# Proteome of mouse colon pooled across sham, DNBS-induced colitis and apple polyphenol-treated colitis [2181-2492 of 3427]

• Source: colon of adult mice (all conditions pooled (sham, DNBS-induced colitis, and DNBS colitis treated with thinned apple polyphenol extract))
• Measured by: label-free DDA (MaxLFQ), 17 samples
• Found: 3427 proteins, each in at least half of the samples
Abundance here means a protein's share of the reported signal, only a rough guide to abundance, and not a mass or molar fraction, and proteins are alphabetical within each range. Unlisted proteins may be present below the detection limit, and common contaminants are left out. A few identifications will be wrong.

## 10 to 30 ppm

| Gene | Protein |
| --- | --- |
| Abcf2 | ATP-binding cassette sub-family F member 2 |
| Acad11 | Acyl-CoA dehydrogenase family member 11 |
| Ace | Angiotensin-converting enzyme |
| Acot11 | Acyl-coenzyme A thioesterase 11 |
| Acot8 | Acyl-coenzyme A thioesterase 8 |
| Acp5 | Tartrate-resistant acid phosphatase type 5 |
| Acsf3 | Malonate--CoA ligase ACSF3, mitochondrial |
| Actbl2 | Beta-actin-like protein 2 |
| Actr10 | Actin-related protein 10 |
| Adpgk | ADP-dependent glucokinase |
| Adrm1 | Proteasomal ubiquitin receptor ADRM1 |
| Afdn | Afadin |
| Agps | Alkyldihydroxyacetonephosphate synthase, peroxisomal |
| Ahnak2 | AHNAK nucleoprotein 2 |
| Akap12 | A-kinase anchor protein 12 |
| Akr1b7 | Aldo-keto reductase family 1 member B7 |
| Alg2 | Alpha-1,3/1,6-mannosyltransferase ALG2 |
| Ambp | Protein AMBP |
| Ano10 | Anoctamin-10 |
| Aoc1 | Diamine oxidase [copper-containing] |
| Ap1g2 | AP-1 complex subunit gamma-like 2 |
| Ap1m1 | AP-1 complex subunit mu-1 |
| Arfgef3 | Brefeldin A-inhibited guanine nucleotide-exchange protein 3 |
| Arhgef7 | Rho guanine nucleotide exchange factor 7 |
| Arih1 | E3 ubiquitin-protein ligase ARIH1 |
| Armc10 | Armadillo repeat-containing protein 10 |
| Arrb1 | Beta-arrestin-1 |
| Atp6v1c1 | V-type proton ATPase subunit C 1 |
| Atxn2l | Ataxin-2-like protein |
| Bag2 | BAG family molecular chaperone regulator 2 |
| Bag3 | BAG family molecular chaperone regulator 3 |
| Baiap2l1 | BAR/IMD domain-containing adapter protein 2-like 1 |
| Bak1 | Bcl-2 homologous antagonist/killer |
| Bax | Apoptosis regulator BAX |
| Bcas1 | Breast carcinoma-amplified sequence 1 homolog |
| Bckdha | 2-oxoisovalerate dehydrogenase subunit alpha, mitochondrial |
| Bckdhb | 2-oxoisovalerate dehydrogenase subunit beta, mitochondrial |
| Bclaf1 | Bcl-2-associated transcription factor 1 |
| Birc6 | Dual E2 ubiquitin-conjugating enzyme/E3 ubiquitin-protein ligase BIRC6 |
| Bpnt2 | Golgi-resident adenosine 3',5'-bisphosphate 3'-phosphatase |
| Bzw2 | eIF5-mimic protein 1 |
| Cask | Peripheral plasma membrane protein CASK |
| Cbx5 | Chromobox protein homolog 5 |
| Ccn3 | CCN family member 3 |
| Cd14 | Monocyte differentiation antigen CD14 |
| Cdk1 | Cyclin-dependent kinase 1 |
| Cdk5rap3 | CDK5 regulatory subunit-associated protein 3 |
| Ceacam2 | Cell adhesion molecule CEACAM2 |
| Ces1f | Carboxylesterase 1F |
| Ces2g | Carboxylic ester hydrolase |
| Chmp3 | Charged multivesicular body protein 3 |
| Chp1 | Calcineurin B homologous protein 1 |
| Cisd2 | CDGSH iron-sulfur domain-containing protein 2 |
| Clic5 | Chloride intracellular channel protein 5 |
| Clptm1 | Putative lipid scramblase CLPTM1 |
| Cnih4 | Protein cornichon homolog 4 |
| Cnp | 2',3'-cyclic-nucleotide 3'-phosphodiesterase |
| Cog5 | Conserved oligomeric Golgi complex subunit 5 |
| Col3a1 | Collagen alpha-1(III) chain |
| Coq5 | 2-methoxy-6-polyprenyl-1,4-benzoquinol methylase, mitochondrial |
| Coq6 | Ubiquinone biosynthesis monooxygenase COQ6, mitochondrial |
| Coro2a | Coronin-2A |
| Crat | Carnitine O-acetyltransferase |
| Ctbp2 | C-terminal-binding protein 2 |
| Cul4a | Cullin-4A |
| Cul5 | Cullin-5 |
| Cxadr | Coxsackievirus and adenovirus receptor homolog |
| Cybb | NADPH oxidase 2 |
| Cyp20a1 | Cytochrome P450 20A1 |
| Cyp2s1 | Cytochrome P450 2S1 |
| Daam1 | Disheveled-associated activator of morphogenesis 1 |
| Dag1 | Dystroglycan 1 |
| Dap3 | Small ribosomal subunit protein mS29 |
| Deptor | DEP domain-containing mTOR-interacting protein |
| Derl1 | Derlin-1 |
| Dhrs11 | Dehydrogenase/reductase SDR family member 11 |
| Dis3 | Exosome complex exonuclease RRP44 |
| Dnah2 | Dynein axonemal heavy chain 2 |
| Dnaja3 | DnaJ homolog subfamily A member 3, mitochondrial |
| Dnajc7 | DnaJ homolog subfamily C member 7 |
| Dock7 | Dedicator of cytokinesis protein 7 |
| Dpp7 | Dipeptidyl peptidase 2 |
| Drg2 | Developmentally-regulated GTP-binding protein 2 |
| Echdc1 | Ethylmalonyl-CoA decarboxylase |
| Eef1e1 | Eukaryotic translation elongation factor 1 epsilon-1 |
| Eefsec | Selenocysteine-specific elongation factor |
| Efl1 | Elongation factor-like GTPase 1 |
| Ehbp1l1 | EH domain-binding protein 1-like protein 1 |
| Emc3 | ER membrane protein complex subunit 3 |
| Emc8 | ER membrane protein complex subunit 8 |
| Endog | Endonuclease G, mitochondrial |
| Eno2 | Gamma-enolase |
| Enpp1 | Ectonucleotide pyrophosphatase/phosphodiesterase family member 1 |
| Entpd2 | Ectonucleoside triphosphate diphosphohydrolase 2 |
| Eps8l2 | Epidermal growth factor receptor kinase substrate 8-like protein 2 |
| Eps8l3 | Epidermal growth factor receptor kinase substrate 8-like protein 3 |
| Erbin | Erbin |
| Erlec1 | Endoplasmic reticulum lectin 1 |
| Fahd2a | Oxaloacetate tautomerase Fahd2a, mitochondrial |
| Fam98a | Protein FAM98A |
| Fam98b | Protein FAM98B |
| Fhl2 | Four and a half LIM domains protein 2 |
| Filip1l | Filamin A-interacting protein 1-like |
| Fkbp8 | Peptidyl-prolyl cis-trans isomerase FKBP8 |
| Fnta | Protein farnesyltransferase/geranylgeranyltransferase type-1 subunit alpha |
| Fubp3 | Far upstream element (FUSE) binding protein 3 |
| Fuca1 | Tissue alpha-L-fucosidase |
| Fuca2 | Plasma alpha-L-fucosidase |
| Fxr1 | RNA-binding protein FXR1 |
| Gak | Cyclin-G-associated kinase |
| Galnt2 | Polypeptide N-acetylgalactosaminyltransferase 2 |
| Gar1 | H/ACA ribonucleoprotein complex subunit 1 |
| Gatm | Glycine amidinotransferase, mitochondrial |
| Gfap | Glial fibrillary acidic protein |
| Gfm1 | Elongation factor G, mitochondrial |
| Glyr1 | Cytokine-like nuclear factor N-PAC |
| Gmpr2 | GMP reductase 2 |
| Gnpda1 | Glucosamine-6-phosphate deaminase 1 |
| Gns | N-acetylglucosamine-6-sulfatase |
| Golt1b | Vesicle transport protein GOT1B |
| Gpx4 | Phospholipid hydroperoxide glutathione peroxidase GPX4 |
| Grpel1 | GrpE protein homolog 1, mitochondrial |
| Hdac2 | Histone deacetylase 2 |
| Hebp1 | Heme-binding protein 1 |
| Herc4 | Probable E3 ubiquitin-protein ligase HERC4 |
| Hgs | Hepatocyte growth factor-regulated tyrosine kinase substrate |
| Higd1a | HIG1 domain family member 1A, mitochondrial |
| Hint2 | Adenosine 5'-monophosphoramidase HINT2 |
| Hip1r | Huntingtin-interacting protein 1-related protein |
| Hnrnpdl | Heterogeneous nuclear ribonucleoprotein D-like |
| Hpcal1 | Hippocalcin-like protein 1 |
| Hsd17b8 | (3R)-3-hydroxyacyl-CoA dehydrogenase |
| Hsdl1 | Inactive hydroxysteroid dehydrogenase-like protein 1 |
| Htra2 | Serine protease HTRA2, mitochondrial |
| Hyi | Hydroxypyruvate isomerase |
| Igbp1 | Immunoglobulin-binding protein 1 |
| Igfbp7 | Insulin-like growth factor-binding protein 7 |
| Ighv1-18 | Immunoglobulin heavy variable V1-18 |
| Igkv6-15 | Immunoglobulin kappa variable 6-15 |
| Igkv6-29 | Ig kappa chain V-V region MOPC 21 |
| Ipo4 | Importin-4 |
| Ipo9 | Importin-9 |
| Isg15 | Ubiquitin-like protein ISG15 |
| Kgd4 | Alpha-ketoglutarate dehydrogenase component 4 |
| Klc1 | Kinesin light chain 1 |
| Lamtor1 | Ragulator complex protein LAMTOR1 |
| Larp1 | La-related protein 1 |
| Lars2 | Probable leucine--tRNA ligase, mitochondrial |
| Lmo7 | LIM domain only 7 |
| Lsm8 | U6 snRNA-associated Sm-like protein LSm8 |
| Lxn | Latexin |
| Lyn | Tyrosine-protein kinase Lyn |
| Man2c1 | Alpha-mannosidase 2C1 |
| Map2k2 | Dual specificity mitogen-activated protein kinase kinase 2 |
| Mark2 | Serine/threonine-protein kinase MARK2 |
| Mboat7 | Membrane-bound acylglycerophosphatidylinositol O-acyltransferase MBOAT7 |
| Mecp2 | Methyl-CpG-binding protein 2 |
| Mesd | LRP chaperone MESD |
| Mettl26 | Methyltransferase-like 26 |
| Mfge8 | Lactadherin |
| Mia2 | MIA SH3 domain ER export factor 2 |
| Micu1 | Calcium uptake protein 1, mitochondrial |
| Mix23 | Protein MIX23 |
| Mmgt1 | ER membrane protein complex subunit 5 |
| Mob1b/Mob1a | MOB kinase activator 1B |
| Mocs3 | Adenylyltransferase and sulfurtransferase MOCS3 |
| Mri1 | Methylthioribose-1-phosphate isomerase |
| Mrpl15 | Large ribosomal subunit protein uL15m |
| Mrpl23 | Large ribosomal subunit protein uL23m |
| Mrps27 | Small ribosomal subunit protein mS27 |
| Mrps30 | Large ribosomal subunit protein mL65 |
| Mrps34 | Small ribosomal subunit protein mS34 |
| Mt2 | Metallothionein-2 |
| Mtch1 | Mitochondrial carrier homolog 1 |
| Mtnd1 | NADH-ubiquinone oxidoreductase chain 1 |
| Mug2 | Murinoglobulin-2 |
| Myo5b | Unconventional myosin-Vb |
| Naa50 | N-alpha-acetyltransferase 50 |
| Nae1 | NEDD8-activating enzyme E1 regulatory subunit |
| Napg | Gamma-soluble NSF attachment protein |
| Nceh1 | Neutral cholesterol ester hydrolase 1 |
| Ndrg3 | Protein NDRG3 |
| Ndufb8 | NADH dehydrogenase [ubiquinone] 1 beta subcomplex subunit 8, mitochondrial |
| Necap2 | Adaptin ear-binding coat-associated protein 2 |
| Nek7 | Serine/threonine-protein kinase Nek7 |
| Nhp2 | H/ACA ribonucleoprotein complex subunit 2 |
| Nif3l1 | NIF3-like protein 1 |
| Nln | Neurolysin, mitochondrial |
| Nlrx1 | NLR family member X1 |
| Nme3 | Nucleoside diphosphate kinase 3 |
| Nqo1 | NAD(P)H dehydrogenase [quinone] 1 |
| Nqo2 | Ribosyldihydronicotinamide dehydrogenase [quinone] |
| Nudcd1 | NudC domain-containing protein 1 |
| Nudt16 | U8 snoRNA-decapping enzyme |
| Nudt19 | Acyl-coenzyme A diphosphatase NUDT19 |
| Nudt2 | Bis(5'-nucleosyl)-tetraphosphatase [asymmetrical] |
| Nup98 | Nuclear pore complex protein Nup98-Nup96 |
| Nvl | Nuclear valosin-containing protein-like |
| Oplah | 5-oxoprolinase |
| P01801 | Ig heavy chain V-III region J606 |
| P2rx4 | P2X purinoceptor 4 |
| Pakap | PALM2-AKAP2 fusion protein |
| Parp3 | Protein mono-ADP-ribosyltransferase PARP3 |
| Pde12 | 2',5'-phosphodiesterase 12 |
| Pdhx | Pyruvate dehydrogenase protein X component, mitochondrial |
| Pds5b | Sister chromatid cohesion protein PDS5 homolog B |
| Pin1 | Peptidyl-prolyl cis-trans isomerase NIMA-interacting 1 |
| Pin4 | Peptidyl-prolyl cis-trans isomerase NIMA-interacting 4 |
| Pitpnb | Phosphatidylinositol transfer protein beta isoform |
| Pnpo | Pyridoxine-5'-phosphate oxidase |
| Pofut1 | GDP-fucose protein O-fucosyltransferase 1 |
| Polr2a | DNA-directed RNA polymerase II subunit RPB1 |
| Ppfibp1 | Liprin-beta-1 |
| Ppil1 | Peptidyl-prolyl cis-trans isomerase-like 1 |
| Ppm1b | Protein phosphatase 1B |
| Ppp1r1b | Protein phosphatase 1 regulatory subunit 1B |
| Ppp2r5a | Serine/threonine-protein phosphatase 2A 56 kDa regulatory subunit alpha isoform |
| Ppp6r3 | Serine/threonine-protein phosphatase 6 regulatory subunit 3 |
| Prkaa2 | 5'-AMP-activated protein kinase catalytic subunit alpha-2 |
| Prkaca | cAMP-dependent protein kinase catalytic subunit alpha |
| Psmd9 | 26S proteasome non-ATPase regulatory subunit 9 |
| Pspc1 | Paraspeckle component 1 |
| Ptcd3 | Small ribosomal subunit protein mS39 |
| Ptpn1 | Tyrosine-protein phosphatase non-receptor type 1 |
| Pygm | Glycogen phosphorylase, muscle form |
| Rab27a | Ras-related protein Rab-27A |
| Rab27b | Ras-related protein Rab-27B |
| Rala | Ras-related protein Ral-A |
| Ranbp3 | Ran-binding protein 3 |
| Raver1 | Ribonucleoprotein PTB-binding 1 |
| Rbx1 | E3 ubiquitin-protein ligase RBX1 |
| Rcn2 | Reticulocalbin-2 |
| Reg3b | Regenerating islet-derived protein 3-beta |
| Rheb | GTP-binding protein Rheb |
| Rhot1 | Mitochondrial Rho GTPase 1 |
| Rigi | Antiviral innate immune response receptor RIG-I |
| Ripk3 | Receptor-interacting serine/threonine-protein kinase 3 |
| Rnmt | mRNA cap guanine-N(7) methyltransferase |
| Rnps1 | RNA-binding protein with serine-rich domain 1 |
| Rpa1 | Replication protein A 70 kDa DNA-binding subunit |
| Rpia | Ribose-5-phosphate isomerase |
| Rraga/Rragb | Ras-related GTP-binding protein A |
| Rras2 | Ras-related protein R-Ras2 |
| RtcA | RNA 3'-terminal phosphate cyclase |
| S100a4 | Protein S100-A4 |
| Safb | Scaffold attachment factor B1 |
| Scamp1 | Secretory carrier-associated membrane protein 1 |
| Scyl1 | N-terminal kinase-like protein |
| Sec61g | Protein transport protein Sec61 subunit gamma |
| Sec62 | Translocation protein SEC62 |
| Sel1l | Protein sel-1 homolog 1 |
| Septin5 | Septin-5 |
| Septin6 | Septin-6 |
| Serpinf2 | Alpha-2-antiplasmin |
| Sf3a2 | Splicing factor 3A subunit 2 |
| Sf3b4 | Splicing factor 3B subunit 4 |
| Sf3b6 | Splicing factor 3B subunit 6 |
| Sh3gl1 | Endophilin-A2 |
| Sirt2 | NAD-dependent protein deacetylase sirtuin-2 |
| Skic3 | Superkiller complex protein 3 |
| Skp1 | S-phase kinase-associated protein 1 |
| Slc30a7 | Zinc transporter 7 |
| Slc35a1 | CMP-sialic acid transporter |
| Slc35b2 | Adenosine 3'-phospho 5'-phosphosulfate transporter 1 |
| Slc4a1 | Band 3 anion transport protein |
| Smap1 | Stromal membrane-associated protein 1 |
| Smarca4 | SWI/SNF-related matrix-associated actin-dependent regulator of chromatin subfamily A member 4 |
| Smarcd2 | SWI/SNF-related matrix-associated actin-dependent regulator of chromatin subfamily D member 2 |
| Smpd2 | Sphingomyelin phosphodiesterase 2 |
| Snrnp40 | U5 small nuclear ribonucleoprotein 40 kDa protein |
| Snrpa1 | U2 small nuclear ribonucleoprotein A' |
| Snw1 | SNW domain-containing protein 1 |
| Soat1 | Sterol O-acyltransferase 1 |
| Sparc | SPARC |
| Spryd4 | SPRY domain-containing protein 4 |
| Sptlc1 | Serine palmitoyltransferase 1 |
| Srp19 | Signal recognition particle 19 kDa protein |
| Srp9 | Signal recognition particle 9 kDa protein |
| Srsf6 | Serine/arginine-rich splicing factor 6 |
| Stx12 | Syntaxin-12 |
| Stx4 | Syntaxin-4 |
| Stx7 | Syntaxin-7 |
| Stxbp3 | Syntaxin-binding protein 3 |
| Sugt1 | Protein SGT1 homolog |
| Sult1c2 | Sulfotransferase 1C2 |
| Sun1 | SUN domain-containing protein 1 |
| Syap1 | Synapse-associated protein 1 |
| Syne1 | Nesprin-1 |
| Tbrg4 | FAST kinase domain-containing protein 4 |
| Thbs1 | Thrombospondin-1 |
| Tkfc | Triokinase/FMN cyclase |
| Tmco1 | Calcium load-activated calcium channel |
| Tmed5 | Transmembrane emp24 domain-containing protein 5 |
| Tmem87a | Transmembrane protein 87A |
| Tmsb10 | Thymosin beta-10 |
| Tnfaip8 | Tumor necrosis factor alpha-induced protein 8 |
| Tom1 | Target of Myb1 membrane trafficking protein |
| Trpm4 | Transient receptor potential cation channel subfamily M member 4 |
| Uba6 | Ubiquitin-like modifier-activating enzyme 6 |
| Ube2z | Ubiquitin-conjugating enzyme E2 Z |
| Ubxn1 | UBX domain-containing protein 1 |
| Ush1c | USH1 protein network component harmonin |
| Usp47 | Ubiquitin carboxyl-terminal hydrolase 47 |
| Vamp8 | Vesicle-associated membrane protein 8 |
| Vps36 | Vacuolar protein-sorting-associated protein 36 |
| Vrk1 | Serine/threonine-protein kinase VRK1 |
| Vta1 | Vacuolar protein sorting-associated protein VTA1 homolog |
| Vwa1 | von Willebrand factor A domain-containing protein 1 |
| Wdr5 | WD repeat-containing protein 5 |
| Yipf6 | Protein YIPF6 |
| Zc3hav1 | Zinc finger CCCH-type antiviral protein 1 |
| Zfpl1 | Zinc finger protein-like 1 |